Nlgn1 (Neuroligin-1) in Mus musculus

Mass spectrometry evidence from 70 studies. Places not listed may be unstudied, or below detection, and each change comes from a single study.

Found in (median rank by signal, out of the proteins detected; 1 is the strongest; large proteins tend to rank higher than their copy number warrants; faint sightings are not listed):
cerebrospinal fluid: #760 of 1900 (4 studies, 480 to 860)
hippocampus: #2400 of 5600 (18 studies, middle half 1900 to 2900)
nucleus accumbens: #2400 of 5400 (1 study)
cerebral cortex: #2800 of 6600 (7 studies, 1500 to 4000)
dentate gyrus: #2600 of 4700 (1 study)
cerebellum: #3000 of 6000 (3 studies, 2900 to 4300)
frontal cortex: #2800 of 5400 (2 studies, 2700 to 3000)
hypothalamus: #3200 of 6700 (4 studies, 2500 to 4200)
hippocampal neurons: #3500 of 7300 (2 studies, 2600 to 4500)
brain: #3300 of 6400 (18 studies, middle half 2800 to 3900)
striatum: #3400 of 6100 (6 studies, 2300 to 4100)
midbrain: #3400 of 5100 (1 study)
prefrontal cortex: #3900 of 6300 (2 studies, 3600 to 4100)
thalamus: #6000 of 8800 (1 study)

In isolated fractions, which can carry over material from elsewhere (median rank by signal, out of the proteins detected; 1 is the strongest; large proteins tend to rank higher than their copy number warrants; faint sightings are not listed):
hippocampus, synaptosomes: #680 of 3000 (1 study)
striatum, synaptosomes: #2000 of 7800 (1 study)

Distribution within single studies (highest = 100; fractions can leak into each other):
cerebral cortex 100, hippocampus 88, cerebellum 42
frontal cortex 100, hippocampus 95, tectum 65, olfactory bulb 63, down to cerebellum 37

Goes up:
pexidartinib (PLX3397) microglia depletion vs untreated control, in cerebrospinal fluid of 3-month-old C57BL/6J mice: 1.5x (n=9)

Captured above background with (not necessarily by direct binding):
light irradiation (100 mA) vs no light, in biotin-labeled proteins enriched from mouse cerebellum after in vivo photo-proximity labeling with GRID2 nanobody Nb381-DBF and labeling reagent 3 (Hyd-PEG4-dBt): quantified only in light 100 mA (n=2)
PSD95 turboID vs cytosolic turboID, in streptavidin pull-downs of biotinylated proteins from mouse cortical neurons: 3.8x (n=2)
APEX2-CDK3 proximity labeling vs control AAV, in biotin-phenol proximity-labeled streptavidin pull-downs from AAV-infected primary mouse cortical neurons: 3.6x (n=3)
PSD95 intrabody-TurboID vs control TurboID, wild-type mice, 1 month, in biotinylated proteins captured from hippocampal CA1 pyramidal neurons of mice: 7.4x (n=4)
PSD95 intrabody-TurboID vs control TurboID, AppNL-G-F mice, 1 month, in biotinylated proteins captured from hippocampal CA1 pyramidal neurons of mice: 8.2x (n=4)
PSD95 intrabody-TurboID vs control TurboID, wild-type mice, 6 months, in biotinylated proteins captured from hippocampal CA1 pyramidal neurons of mice: 5.5x (n=4)
PSD95 intrabody-TurboID vs control TurboID, AppNL-G-F mice, 6 months, in biotinylated proteins captured from hippocampal CA1 pyramidal neurons of mice: 5.2x (n=4); this study has 3 more such comparisons
anti-IgLON5 antibody-induced IgLON5 cluster proximity labeling vs control IgG labeling, in primary hippocampal neurons from wild-type neonatal mice cultured to DIV12, biotinylated by antibody-guided proximity labeling: 2.6x (n=4)
anti-α1 IP vs anti-Gria2/3 control IP, in immunoprecipitates from mouse hippocampus extract: 18x (n=4)
anti-α5 IP vs anti-Gria2/3 control IP, in immunoprecipitates from mouse hippocampus extract: 4.1x (n=4)
anti-Neuroligin 2 IP vs anti-Gria2/3 control IP, in immunoprecipitates from mouse hippocampus extract: 12x (n=4)
anti-α1 IP vs anti-Gria2/3 control IP, in immunoprecipitates from mouse olfactory bulb extract: quantified only in OB α1 IP (n=4)
anti-DDX41 pull-down from wild-type vs IgG control pull-down, in anti-DDX41 or IgG immunoprecipitates from mouse retina: quantified only in WT DDX41 IP (n=4)
PSD-targeted TurboID vs no TurboID, in streptavidin pull-downs from somatosensory cortex of Tlx3-Cre mice (layer 5 IT neurons): quantified only in Tlx3 PSD (n=2)
PSD-targeted TurboID vs cytoplasmic TurboID, in streptavidin pull-downs from somatosensory cortex of Tlx3-Cre mice (layer 5 IT neurons): quantified only in Tlx3 PSD (n=3)

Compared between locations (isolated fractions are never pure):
cerebellum vs hippocampus, males, in Mus musculus synaptic membranes: 7.4x lower (n=4)
cerebellum vs frontal cortex, in Mus musculus: 2.8x lower (n=8)